== tnnc2, Fast skeletal muscle troponin C, Danio rerio ==

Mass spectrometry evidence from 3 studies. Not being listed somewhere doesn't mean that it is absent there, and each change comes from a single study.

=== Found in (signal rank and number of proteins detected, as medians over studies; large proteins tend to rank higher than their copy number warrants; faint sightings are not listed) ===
- larval trunk  no. 2 of 5700 (1 study)
- larva  no. 59 of 1300 (1 study)
- atrium  no. 830 of 5300 (1 study)